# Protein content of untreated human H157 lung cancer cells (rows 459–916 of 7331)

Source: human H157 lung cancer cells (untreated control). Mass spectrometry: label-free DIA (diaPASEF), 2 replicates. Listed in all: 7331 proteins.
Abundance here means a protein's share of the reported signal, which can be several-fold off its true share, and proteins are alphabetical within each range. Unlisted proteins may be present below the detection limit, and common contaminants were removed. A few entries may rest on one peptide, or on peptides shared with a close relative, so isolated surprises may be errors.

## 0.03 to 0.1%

| Gene | Protein name |
| --- | --- |
| ACAT1 | Acetyl-CoA acetyltransferase, mitochondrial |
| ACAT2 | Acetyl-CoA acetyltransferase, cytosolic |
| ACOT13 | Acyl-coenzyme A thioesterase 13 |
| ADSS2 | Adenylosuccinate synthetase isozyme 2 |
| ANXA11 | Annexin A11 |
| ANXA3 | Annexin A3 |
| AP2B1 | AP-2 complex subunit beta |
| API5 | Apoptosis inhibitor 5 |
| ARCN1 | Coatomer subunit delta |
| ARL3 | ADP-ribosylation factor-like protein 3 |
| ARL6IP5 | PRA1 family protein 3 |
| ARPC2 | Actin-related protein 2/3 complex subunit 2 |
| ASPH | Aspartyl/asparaginyl beta-hydroxylase |
| ATP5F1C | ATP synthase F(1) complex subunit gamma, mitochondrial |
| ATP5F1D | ATP synthase F(1) complex subunit delta, mitochondrial |
| ATP5MF | ATP synthase F(0) complex subunit f, mitochondrial |
| ATP5MG | ATP synthase F(0) complex subunit g, mitochondrial |
| ATP5PB | ATP synthase peripheral stalk subunit b, mitochondrial |
| ATP5PD | ATP synthase peripheral stalk subunit d, mitochondrial |
| ATP5PO | ATP synthase peripheral stalk subunit OSCP, mitochondrial |
| ATP6V0D1 | V-type proton ATPase subunit d 1 |
| BANF1 | Barrier-to-autointegration factor |
| BAX | Apoptosis regulator BAX |
| BCAP31 | B-cell receptor-associated protein 31 |
| BLMH | Bleomycin hydrolase |
| BLVRA | Biliverdin reductase A |
| BUB3 | Mitotic checkpoint protein BUB3 |
| CA12 | Carbonic anhydrase 12 |
| CACYBP | Calcyclin-binding protein |
| CAD | Multifunctional protein CAD |
| CAND1 | Cullin-associated NEDD8-dissociated protein 1 |
| CAPN2 | Calpain-2 catalytic subunit |
| CARS1 | Cysteine--tRNA ligase, cytoplasmic |
| CCT5 | T-complex protein 1 subunit epsilon |
| CKAP4 | Cytoskeleton-associated protein 4 |
| CLTA | Clathrin light chain A |
| CMC1 | COX assembly mitochondrial protein homolog |
| CNDP2 | Cytosolic non-specific dipeptidase |
| COPZ1 | Coatomer subunit zeta-1 |
| CRYZ | Quinone oxidoreductase |
| CYB5R3 | NADH-cytochrome b5 reductase 3 |
| DAD1 | Dolichyl-diphosphooligosaccharide--protein glycosyltransferase subunit DAD1 |
| DARS1 | Aspartate--tRNA ligase, cytoplasmic |
| DDX6 | Probable ATP-dependent RNA helicase DDX6 |
| DHX15 | ATP-dependent RNA helicase DHX15 |
| DLD | Dihydrolipoyl dehydrogenase, mitochondrial |
| DSG2 | Desmoglein-2 |
| DTYMK | Thymidylate kinase |
| DYNC1H1 | Cytoplasmic dynein 1 heavy chain 1 |
| ECH1 | Delta(3,5)-Delta(2,4)-dienoyl-CoA isomerase, mitochondrial |
| EFTUD2 | 116 kDa U5 small nuclear ribonucleoprotein component |
| EIF1 | Eukaryotic translation initiation factor 1 |
| EIF2S2 | Eukaryotic translation initiation factor 2 subunit 2 |
| EIF2S3 | Eukaryotic translation initiation factor 2 subunit 3 |
| EIF3A | Eukaryotic translation initiation factor 3 subunit A |
| EIF3E | Eukaryotic translation initiation factor 3 subunit E |
| EIF3G | Eukaryotic translation initiation factor 3 subunit G |
| EIF3H | Eukaryotic translation initiation factor 3 subunit H |
| EIF3K | Eukaryotic translation initiation factor 3 subunit K |
| EIF4A3 | Eukaryotic initiation factor 4A-III |
| EIF6 | Eukaryotic translation initiation factor 6 |
| ELAVL1 | ELAV-like protein 1 |
| EML4 | Echinoderm microtubule-associated protein-like 4 |
| ERGIC1 | Endoplasmic reticulum-Golgi intermediate compartment protein 1 |
| ESD | S-formylglutathione hydrolase |
| FBL | rRNA 2'-O-methyltransferase fibrillarin |
| FKBP4 | Peptidyl-prolyl cis-trans isomerase FKBP4 |
| FUBP1 | Far upstream element-binding protein 1 |
| FXR1 | RNA-binding protein FXR1 |
| G3BP1 | Ras GTPase-activating protein-binding protein 1 |
| GART | Trifunctional purine biosynthetic protein adenosine-3 |
| GCLM | Glutamate--cysteine ligase regulatory subunit |
| GCN1 | Stalled ribosome sensor GCN1 |
| GLO1 | Lactoylglutathione lyase |
| GLOD4 | Glyoxalase domain-containing protein 4 |
| GLRX | Glutaredoxin-1 |
| GNPDA1 | Glucosamine-6-phosphate deaminase 1 |
| GORASP2 | Golgi reassembly-stacking protein 2 |
| GOT1 | Aspartate aminotransferase, cytoplasmic |
| GRHPR | Glyoxylate reductase/hydroxypyruvate reductase |
| GSS | Glutathione synthetase |
| H2AZ1 | Histone H2A.Z |
| H2BC11 | Histone H2B type 1-J |
| HACD3 | Very-long-chain (3R)-3-hydroxyacyl-CoA dehydratase 3 |
| HDAC2 | Histone deacetylase 2 |
| HK1 | Hexokinase-1 |
| HM13 | Signal peptide peptidase |
| HMGB3 | High mobility group protein B3 |
| HNRNPA0 | Heterogeneous nuclear ribonucleoprotein A0 |
| HNRNPF | Heterogeneous nuclear ribonucleoprotein F |
| HNRNPH3 | Heterogeneous nuclear ribonucleoprotein H3 |
| HPRT1 | Hypoxanthine-guanine phosphoribosyltransferase |
| HSPH1 | Heat shock protein 105 kDa |
| IGF2BP1 | Insulin-like growth factor 2 mRNA-binding protein 1 |
| ILF2 | Interleukin enhancer-binding factor 2 |
| IMPDH2 | Inosine-5'-monophosphate dehydrogenase 2 |
| IPO7 | Importin-7 |
| JPT1 | Jupiter microtubule associated homolog 1 |
| JPT2 | Jupiter microtubule associated homolog 2 |
| KHSRP | Far upstream element-binding protein 2 |
| LACTB2 | Endoribonuclease LACTB2 |
| LGALS3 | Galectin-3 |
| LRRK1 | Leucine-rich repeat serine/threonine-protein kinase 1 |
| MAGOHB | Protein mago nashi homolog 2 |
| MAP1LC3A | Microtubule-associated protein 1 light chain 3 alpha |
| MARS1 | Methionine--tRNA ligase, cytoplasmic |
| ME1 | NADP-dependent malic enzyme |
| MGST2 | Microsomal glutathione S-transferase 2 |
| MGST3 | Glutathione S-transferase 3, mitochondrial |
| MRTO4 | mRNA turnover protein 4 homolog |
| MYADM | Myeloid-associated differentiation marker |
| MYBBP1A | Myb-binding protein 1A |
| MYH14 | Myosin-14 |
| NACA | Nascent polypeptide-associated complex subunit alpha, muscle-specific form |
| NAPA | Alpha-soluble NSF attachment protein |
| NDUFA4 | Cytochrome c oxidase subunit NDUFA4 |
| NDUFS2 | NADH dehydrogenase [ubiquinone] iron-sulfur protein 2, mitochondrial |
| NDUFV2 | NADH dehydrogenase [ubiquinone] flavoprotein 2, mitochondrial |
| NEDD8 | Ubiquitin-like protein NEDD8 |
| NNMT | Nicotinamide N-methyltransferase |
| NOP58 | Nucleolar protein 58 |
| NPEPPS | Puromycin-sensitive aminopeptidase |
| NSFL1C | NSFL1 cofactor p47 |
| NUP93 | Nuclear pore complex protein Nup93 |
| PAFAH1B1 | Platelet-activating factor acetylhydrolase IB subunit beta |
| PAFAH1B2 | Platelet-activating factor acetylhydrolase IB subunit alpha2 |
| PAICS | Bifunctional phosphoribosylaminoimidazole carboxylase/phosphoribosylaminoimidazole succinocarboxamide synthetase |
| PARP1 | Poly [ADP-ribose] polymerase 1 |
| PCNA | Proliferating cell nuclear antigen |
| PCYOX1 | Prenylcysteine oxidase 1 |
| PDCD6IP | Programmed cell death 6-interacting protein |
| PGRMC2 | Membrane-associated progesterone receptor component 2 |
| PLP2 | Proteolipid protein 2 |
| PPA1 | Inorganic pyrophosphatase |
| PPME1 | Protein phosphatase methylesterase 1 |
| PPP1CB | Serine/threonine-protein phosphatase PP1-beta catalytic subunit |
| PPP2CB | Serine/threonine-protein phosphatase 2A catalytic subunit beta isoform |
| PRKDC | DNA-dependent protein kinase catalytic subunit |
| PSAP | Prosaposin |
| PSMA5 | Proteasome subunit alpha type-5 |
| PSMB1 | Proteasome subunit beta type-1 |
| PSMB2 | Proteasome subunit beta type-2 |
| PSMB3 | Proteasome subunit beta type-3 |
| PSMC5 | 26S proteasome regulatory subunit 8 |
| PSMD11 | 26S proteasome non-ATPase regulatory subunit 11 |
| PSMD12 | 26S proteasome non-ATPase regulatory subunit 12 |
| PSMD13 | 26S proteasome non-ATPase regulatory subunit 13 |
| PSMD14 | 26S proteasome non-ATPase regulatory subunit 14 |
| PSMD3 | 26S proteasome non-ATPase regulatory subunit 3 |
| PSMD6 | 26S proteasome non-ATPase regulatory subunit 6 |
| PSME1 | Proteasome activator complex subunit 1 |
| PSME3 | Proteasome activator complex subunit 3 |
| PSMF1 | Proteasome inhibitor PI31 subunit |
| PTBP1 | Polypyrimidine tract-binding protein 1 |
| PTGES | Prostaglandin E synthase |
| PTGES3 | Prostaglandin E synthase 3 |
| PTGR1 | Prostaglandin reductase 1 |
| PTPA | Serine/threonine-protein phosphatase 2A activator |
| RAB14 | Ras-related protein Rab-14 |
| RAB1A | Ras-related protein Rab-1A |
| RAD23B | UV excision repair protein RAD23 homolog B |
| RALY | RNA-binding protein Raly |
| RANBP1 | Ran-specific GTPase-activating protein |
| RARS1 | Arginine--tRNA ligase, cytoplasmic |
| RBM8A | RNA-binding protein 8A |
| RBMX | RNA-binding motif protein, X chromosome |
| RNPEP | Aminopeptidase B |
| RPL10 | Large ribosomal subunit protein uL16 |
| RPL18A | Large ribosomal subunit protein eL20 |
| RPL19 | Large ribosomal subunit protein eL19 |
| RPL21 | Large ribosomal subunit protein eL21 |
| RPL29 | Large ribosomal subunit protein eL29 |
| RPL32 | Large ribosomal subunit protein eL32 |
| RPL37A | Large ribosomal subunit protein eL43 |
| RPL8 | Large ribosomal subunit protein uL2 |
| RPL9 | Large ribosomal subunit protein uL6 |
| RPS17 | Small ribosomal subunit protein eS17 |
| RPS27 | Small ribosomal subunit protein eS27 |
| RTN4 | Reticulon-4 |
| SARNP | SAP domain-containing ribonucleoprotein |
| SCD | Stearoyl-CoA desaturase |
| SEC11A | Signal peptidase complex catalytic subunit SEC11A |
| SERBP1 | SERPINE1 mRNA-binding protein 1 |
| SF3B2 | Splicing factor 3B subunit 2 |
| SF3B3 | Splicing factor 3B subunit 3 |
| SFN | 14-3-3 protein sigma |
| SFPQ | Splicing factor, proline- and glutamine-rich |
| SFXN1 | Sideroflexin-1 |
| SHMT2 | Serine hydroxymethyltransferase, mitochondrial |
| SLC25A11 | Mitochondrial 2-oxoglutarate/malate carrier protein |
| SLC25A13 | Electrogenic aspartate/glutamate antiporter SLC25A13, mitochondrial |
| SLC25A3 | Solute carrier family 25 member 3 |
| SLC2A1 | Solute carrier family 2, facilitated glucose transporter member 1 |
| SNRPB | Small nuclear ribonucleoprotein-associated proteins B and B' |
| SNX2 | Sorting nexin-2 |
| SPR | Sepiapterin reductase |
| SQOR | Sulfide:quinone oxidoreductase, mitochondrial |
| SRP14 | Signal recognition particle 14 kDa protein |
| SSB | Lupus La protein |
| SSBP1 | Single-stranded DNA-binding protein, mitochondrial |
| SSR1 | Translocon-associated protein subunit alpha |
| SSRP1 | FACT complex subunit SSRP1 |
| ST13 | Hsc70-interacting protein |
| STAT1 | Signal transducer and activator of transcription 1-alpha/beta |
| STMN1 | Stathmin |
| STOM | Stomatin |
| STRAP | Serine-threonine kinase receptor-associated protein |
| SUMO3 | Small ubiquitin-related modifier 3 |
| TBCA | Tubulin-specific chaperone A |
| TBCB | Tubulin-folding cofactor B |
| TCEA1 | Transcription elongation factor A protein 1 |
| TLN1 | Talin-1 |
| TMED10 | Transmembrane emp24 domain-containing protein 10 |
| TMED9 | Transmembrane emp24 domain-containing protein 9 |
| TMEM167A | Protein kish-A |
| TMPO | Lamina-associated polypeptide 2, isoform alpha |
| TOMM5 | Mitochondrial import receptor subunit TOM5 homolog |
| TP53I3 | Quinone oxidoreductase PIG3 |
| TPD52L2 | Tumor protein D54 |
| TUBA4B | Tubulin-like protein alpha-4B |
| UQCRC1 | Cytochrome b-c1 complex subunit 1, mitochondrial |
| UQCRFS1 | Cytochrome b-c1 complex subunit Rieske, mitochondrial |
| USP5 | Ubiquitin carboxyl-terminal hydrolase 5 |
| VAPA | Vesicle-associated membrane protein-associated protein A |
| VDAC3 | Non-selective voltage-gated ion channel VDAC3 |
| VPS26A | Vacuolar protein sorting-associated protein 26A |
| YARS1 | Tyrosine--tRNA ligase, cytoplasmic |

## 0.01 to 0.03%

| Gene | Protein |
| --- | --- |
| ABCE1 | ATP-binding cassette sub-family E member 1 |
| ACAA2 | 3-ketoacyl-CoA thiolase, mitochondrial |
| ACOT7 | Cytosolic acyl coenzyme A thioester hydrolase |
| ACOT9 | Acyl-coenzyme A thioesterase 9, mitochondrial |
| ACSL3 | Fatty acid CoA ligase Acsl3 |
| ACTB | Actin, cytoplasmic 1 |
| ACTR1A | Alpha-centractin |
| ADH5 | Alcohol dehydrogenase class-3 |
| AIFM1 | Apoptosis-inducing factor 1, mitochondrial |
| AIMP1 | Aminoacyl tRNA synthase complex-interacting multifunctional protein 1 |
| AK1 | Adenylate kinase isoenzyme 1 |
| AK2 | Adenylate kinase 2, mitochondrial |
| ALCAM | CD166 antigen |
| ALDH9A1 | 4-trimethylaminobutyraldehyde dehydrogenase |
| ANXA7 | Annexin A7 |
| AP2S1 | AP-2 complex subunit sigma |
| ARF6 | ADP-ribosylation factor 6 |
| ARL8A | ADP-ribosylation factor-like protein 8A |
| ARL8B | ADP-ribosylation factor-like protein 8B |
| ARPC5 | Actin-related protein 2/3 complex subunit 5 |
| ATP1A1 | Sodium/potassium-transporting ATPase subunit alpha-1 |
| ATP5PF | ATP synthase peripheral stalk subunit F6, mitochondrial |
| ATP6V1A | V-type proton ATPase catalytic subunit A |
| BSG | Basigin |
| BZW1 | eIF5-mimic protein 2 |
| CAPN1 | Calpain-1 catalytic subunit |
| CD151 | CD151 antigen |
| CDC37 | Hsp90 co-chaperone Cdc37 |
| CDC42 | Cell division control protein 42 homolog |
| CFL2 | Cofilin-2 |
| CMPK1 | UMP-CMP kinase |
| COASY | Bifunctional coenzyme A synthase |
| COPG1 | Coatomer subunit gamma-1 |
| CORO1B | Coronin-1B |
| CORO1C | Coronin-1C |
| COX6C | Cytochrome c oxidase subunit 6C |
| CRK | Adapter molecule crk |
| CTNND1 | Catenin delta-1 |
| CUTA | Protein CutA |
| CYRIB | CYFIP-related Rac1 interactor B |
| DCTN2 | Dynactin subunit 2 |
| DCTPP1 | dCTP pyrophosphatase 1 |
| DDX5 | Probable ATP-dependent RNA helicase DDX5 |
| DECR1 | 2,4-dienoyl-CoA reductase [(3E)-enoyl-CoA-producing], mitochondrial |
| DEK | Protein DEK |
| DLAT | Dihydrolipoyllysine-residue acetyltransferase component of pyruvate dehydrogenase complex, mitochondrial |
| DNAJA1 | DnaJ homolog subfamily A member 1 |
| DNM1 | Dynamin-1 |
| DPP3 | Dipeptidyl peptidase 3 |
| ECHS1 | Enoyl-CoA hydratase, mitochondrial |
| ECI1 | Enoyl-CoA delta isomerase 1, mitochondrial |
| EEF1E1 | Eukaryotic translation elongation factor 1 epsilon-1 |
| EIF2B5 | Translation initiation factor eIF2B subunit epsilon |
| EIF3B | Eukaryotic translation initiation factor 3 subunit B |
| EIF3D | Eukaryotic translation initiation factor 3 subunit D |
| EIF3I | Eukaryotic translation initiation factor 3 subunit I |
| EIF3J | Eukaryotic translation initiation factor 3 subunit J |
| EIF4B | Eukaryotic translation initiation factor 4B |
| EIF4G2 | Eukaryotic translation initiation factor 4 gamma 2 |
| EIF5 | Eukaryotic translation initiation factor 5 |
| EIF5B | Eukaryotic translation initiation factor 5B |
| ELOB | Elongin-B |
| ERP44 | Endoplasmic reticulum resident protein 44 |
| ESYT1 | Extended synaptotagmin-1 |
| ETF1 | Eukaryotic peptide chain release factor subunit 1 |
| EWSR1 | RNA-binding protein EWS |
| FAF2 | FAS-associated factor 2 |
| FARSB | Phenylalanine--tRNA ligase beta subunit |
| FEN1 | Flap endonuclease 1 |
| FKBP10 | Peptidyl-prolyl cis-trans isomerase FKBP10 |
| FTH1 | Ferritin heavy chain |
| FUBP3 | Far upstream element-binding protein 3 |
| GALE | UDP-glucose 4-epimerase |
| GDI1 | Rab GDP dissociation inhibitor alpha |
| GET3 | ATPase GET3 |
| GHITM | Growth hormone-inducible transmembrane protein |
| GLUD1 | Glutamate dehydrogenase 1, mitochondrial |
| GMPS | GMP synthase [glutamine-hydrolyzing] |
| GNAS | Guanine nucleotide-binding protein G(s) subunit alpha isoforms short |
| GNG12 | Guanine nucleotide-binding protein G(I)/G(S)/G(O) subunit gamma-12 |
| GNL3 | Guanine nucleotide-binding protein-like 3 |
| GPD2 | Glycerol-3-phosphate dehydrogenase, mitochondrial |
| GPRC5A | Retinoic acid-induced protein 3 |
| GSTK1 | Glutathione S-transferase kappa 1 |
| H3C1 | Histone H3.1 |
| HARS1 | Histidine--tRNA ligase, cytoplasmic |
| HDLBP | Vigilin |
| HIP1R | Huntingtin-interacting protein 1-related protein |
| HLA-A | HLA class I histocompatibility antigen, A alpha chain |
| HNRNPA3 | Heterogeneous nuclear ribonucleoprotein A3 |
| HS1BP3 | HCLS1-binding protein 3 |
| HSD17B10 | 3-hydroxyacyl-CoA dehydrogenase type-2 |
| HSD17B4 | Peroxisomal multifunctional enzyme type 2 |
| HTATIP2 | Protein HTATIP2 |
| HTRA2 | Serine protease HTRA2, mitochondrial |
| IARS2 | Isoleucine--tRNA ligase, mitochondrial |
| ILVBL | 2-hydroxyacyl-CoA lyase 2 |
| IPO4 | Importin-4 |
| KHDRBS1 | KH domain-containing, RNA-binding, signal transduction-associated protein 1 |
| KIF5B | Kinesin-1 heavy chain |
| KPNA4 | Importin subunit alpha-3 |
| KRAS | GTPase KRas |
| LAMTOR1 | Ragulator complex protein LAMTOR1 |
| LARS1 | Leucine--tRNA ligase, cytoplasmic |
| LMAN1 | Protein ERGIC-53 |
| LMNB1 | Lamin-B1 |
| LONP1 | Lon protease homolog, mitochondrial |
| LRRC47 | Leucine-rich repeat-containing protein 47 |
| LSM3 | U6 snRNA-associated Sm-like protein LSm3 |
| LYN | Tyrosine-protein kinase Lyn |
| LYPLA1 | Acyl-protein thioesterase 1 |
| M6PR | Cation-dependent mannose-6-phosphate receptor |
| MAPRE1 | Microtubule-associated protein RP/EB family member 1 |
| MARCKS | Myristoylated alanine-rich C-kinase substrate |
| MAT2A | S-adenosylmethionine synthase isoform type-2 |
| MAT2B | Methionine adenosyltransferase 2 subunit beta |
| MCM3 | DNA replication licensing factor MCM3 |
| MCM5 | DNA replication licensing factor MCM5 |
| MCTS1 | Malignant T-cell-amplified sequence 1 |
| MESD | LRP chaperone MESD |
| MLEC | Malectin |
| MT-CO1 | Cytochrome c oxidase subunit 1 |
| MTHFD2 | Bifunctional methylenetetrahydrofolate dehydrogenase/cyclohydrolase, mitochondrial |
| MYDGF | Myeloid-derived growth factor |
| MYO1B | Unconventional myosin-Ib |
| MYO1C | Unconventional myosin-Ic |
| NCEH1 | Neutral cholesterol ester hydrolase 1 |
| NDUFB4 | NADH dehydrogenase [ubiquinone] 1 beta subcomplex subunit 4 |
| NDUFS3 | NADH dehydrogenase [ubiquinone] iron-sulfur protein 3, mitochondrial |
| NLN | Neurolysin, mitochondrial |
| NME2P1 | Putative nucleoside diphosphate kinase |
| NMT1 | Glycylpeptide N-tetradecanoyltransferase 1 |
| NOP56 | Nucleolar protein 56 |
| NTPCR | Cancer-related nucleoside-triphosphatase |
| NUDT21 | Cleavage and polyadenylation specificity factor subunit 5 |
| NUDT5 | ADP-sugar pyrophosphatase |
| OGA | Protein O-GlcNAcase |
| OTUB1 | Ubiquitin thioesterase OTUB1 |
| PABPC4 | Polyadenylate-binding protein 4 |
| PAIP1 | Polyadenylate-binding protein-interacting protein 1 |
| PCMT1 | Protein-L-isoaspartate(D-aspartate) O-methyltransferase |
| PDCD5 | Programmed cell death protein 5 |
| PEPD | Xaa-Pro dipeptidase |
| PFAS | Phosphoribosylformylglycinamidine synthase |
| PFDN2 | Prefoldin subunit 2 |
| PFDN6 | Prefoldin subunit 6 |
| PLIN3 | Perilipin-3 |
| PMM2 | Phosphomannomutase 2 |
| PNP | Purine nucleoside phosphorylase |
| PPM1G | Protein phosphatase 1G |
| PPP1CA | Serine/threonine-protein phosphatase PP1-alpha catalytic subunit |
| PPP3CA | Protein phosphatase 3 catalytic subunit alpha |
| PRMT5 | Protein arginine N-methyltransferase 5 |
| PRPF19 | Pre-mRNA-processing factor 19 |
| PSMA3 | Proteasome subunit alpha type-3 |
| PSMB4 | Proteasome subunit beta type-4 |
| PSMB6 | Proteasome subunit beta type-6 |
| PSMC4 | 26S proteasome regulatory subunit 6B |
| PSMD1 | 26S proteasome non-ATPase regulatory subunit 1 |
| PSMD2 | 26S proteasome non-ATPase regulatory subunit 2 |
| PSMD7 | 26S proteasome non-ATPase regulatory subunit 7 |
| PSMD8 | 26S proteasome non-ATPase regulatory subunit 8 |
| QDPR | Dihydropteridine reductase |
| RAB21 | Ras-related protein Rab-21 |
| RAB27B | Ras-related protein Rab-27B |
| RAB34 | Ras-related protein Rab-34 |
| RBM4 | RNA-binding protein 4 |
| RCC1 | Regulator of chromosome condensation |
| RDH11 | Retinol dehydrogenase 11 |
| RDX | Radixin |
| RECQL | ATP-dependent DNA helicase Q1 |
| RHOA | Transforming protein RhoA |
| RPN2 | Dolichyl-diphosphooligosaccharide--protein glycosyltransferase subunit 2 |
| RPS27L | Ribosomal protein eS27-like |
| RRAS | Ras-related protein R-Ras |
| SAE1 | SUMO-activating enzyme subunit 1 |
| SARS1 | Serine--tRNA ligase, cytoplasmic |
| SBDS | Ribosome maturation protein SBDS |
| SCAMP3 | Secretory carrier-associated membrane protein 3 |
| SCARB1 | Scavenger receptor class B member 1 |
| SDCBP | Syntenin-1 |
| SEC23IP | SEC23-interacting protein |
| SEC24C | Protein transport protein Sec24C |
| SEC61G | Protein transport protein Sec61 subunit gamma |
| SEPTIN9 | Septin-9 |
| SERPINB6 | Serpin B6 |
| SF3A3 | Splicing factor 3A subunit 3 |
| SH3BGRL3 | SH3 domain-binding glutamic acid-rich-like protein 3 |
| SLC25A24 | Mitochondrial adenyl nucleotide antiporter SLC25A24 |
| SLIRP | SRA stem-loop-interacting RNA-binding protein, mitochondrial |
| SNRPD1 | Small nuclear ribonucleoprotein Sm D1 |
| SNU13 | NHP2-like protein 1 |
| SNX1 | Sorting nexin-1 |
| SPCS2 | Signal peptidase complex subunit 2 |
| SRI | Sorcin |
| SRSF10 | Serine/arginine-rich splicing factor 10 |
| SRSF9 | Serine/arginine-rich splicing factor 9 |
| SSR4 | Translocon-associated protein subunit delta |
| STT3A | Dolichyl-diphosphooligosaccharide--protein glycosyltransferase subunit STT3A |
| STT3B | Dolichyl-diphosphooligosaccharide--protein glycosyltransferase subunit STT3B |
| SUMO1 | Small ubiquitin-related modifier 1 |
| SUPT16H | FACT complex subunit SPT16 |
| SYPL1 | Synaptophysin-like protein 1 |
| TECR | Very-long-chain enoyl-CoA reductase |
| TFG | Protein TFG |
| TFRC | Transferrin receptor protein 1 |
| TIMM50 | Mitochondrial import inner membrane translocase subunit TIM50 |
| TMEM106B | Transmembrane protein 106B |
| TMEM109 | Voltage-gated monoatomic cation channel TMEM109 |
| TMEM43 | Transmembrane protein 43 |
| TMF1 | TATA element modulatory factor |
| TMSB4X | Thymosin beta-4 |
| TMX1 | Thioredoxin-related transmembrane protein 1 |
| TNPO1 | Transportin-1 |
| TOMM22 | Mitochondrial import receptor subunit TOM22 homolog |
| TOP1 | DNA topoisomerase 1 |
| TPD52 | Tumor protein D52 |
| TRAM1 | Translocating chain-associated membrane protein 1 |
| TUBB6 | Tubulin beta-6 chain |
| TXNDC12 | Thioredoxin domain-containing protein 12 |
| TXNDC5 | Thioredoxin domain-containing protein 5 |
| TXNL1 | Thioredoxin-like protein 1 |
| UBA2 | SUMO-activating enzyme subunit 2 |
| UBE2M | NEDD8-conjugating enzyme Ubc12 |
| UQCRB | Cytochrome b-c1 complex subunit 7 |
| URM1 | Ubiquitin-related modifier 1 |
| VPS4A | Vacuolar protein sorting-associated protein 4A |
| WARS1 | Tryptophan--tRNA ligase, cytoplasmic |
| WDR77 | Methylosome protein WDR77 |
| XPO1 | Exportin-1 |
| YWHAH | 14-3-3 protein eta |